# PP7 (Serine/threonine-protein phosphatase 7) in Arabidopsis thaliana

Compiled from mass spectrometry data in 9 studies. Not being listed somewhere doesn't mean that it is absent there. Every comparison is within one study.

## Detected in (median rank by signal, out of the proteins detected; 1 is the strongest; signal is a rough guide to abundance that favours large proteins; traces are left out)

whole plant  #2200 of 8500 (2 studies, 470 to 4000)
seedling  #3100 of 5000 (4 studies, 2800 to 3700)
seed  #4600 of 7800 (1 study)
root  #4800 of 7800 (2 studies, 4700 to 4800)

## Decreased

nitrogen starvation vs control with nitrogen, in Arabidopsis thaliana Col-0 plants: 7.2× (n=4)
nitrogen starvation vs control with nitrogen, in atg5 knockout, in Arabidopsis thaliana plants: 6.4× (n=4)
nitrogen starvation vs control with nitrogen, in atg7 knockout, in Arabidopsis thaliana plants: quantified only in atg7 control (n=4)
carbon starvation vs control with carbon, in atg8 nine-gene mutant, in Arabidopsis thaliana plants: 1.9× (n=4)
nitrogen starvation vs control with nitrogen, in atg8 nine-gene mutant, in Arabidopsis thaliana plants: quantified only in atg8 control (n=4)